# PSMC4 26S proteasome regulatory subunit 6B, Macaca mulatta [F7HIL8]

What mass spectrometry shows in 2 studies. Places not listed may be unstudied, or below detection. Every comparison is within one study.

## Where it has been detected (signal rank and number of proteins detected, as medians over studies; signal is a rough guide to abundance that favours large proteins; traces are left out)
- pituitary gland [no. 560 of 7200 (1 study)]
- spleen [no. 740 of 6400 (1 study)]
- skin of back [no. 710 of 5300 (1 study)]
- adrenal gland [no. 930 of 7100 (1 study)]
- fallopian tube [no. 910 of 6400 (1 study)]
- thymus [no. 950 of 6800 (1 study)]
- stomach [no. 940 of 6600 (1 study)]
- pancreas [no. 880 of 5300 (1 study)]
- lung [no. 1100 of 6200 (1 study)]
- cecum [no. 1200 of 6500 (1 study)]
- kidney [no. 1100 of 5900 (1 study)]
- aortic arch [no. 1000 of 4800 (1 study)]
- superior temporal gyrus [no. 1200 of 6000 (1 study)]
- heart [no. 880 of 3300 (1 study)]
- hippocampus [no. 1200 of 5800 (1 study)]
- frontal pole [no. 1200 of 6000 (1 study)]
- carotid artery [no. 1100 of 4500 (1 study)]
- facial skin [no. 930 of 3400 (1 study)]
- ileocecum [no. 1300 of 5300 (1 study)]
- uterus [no. 1300 of 4800 (1 study)]
- liver [no. 1300 of 4900 (1 study)]
- ovary [no. 1300 of 4400 (1 study)]
- supramarginal gyrus [no. 1500 of 6200 (1 study)]
- hypothalamus [no. 1500 of 6100 (1 study)]
- femoral vein [no. 1300 of 3300 (1 study)]
- femoral artery [no. 1400 of 3500 (1 study)]
- seminal plasma [no. 990 of 1600 (1 study)]
- duodenum [no. 1900 of 5900 (1 study)]
- thyroid gland [no. 3000 of 5000 (1 study)]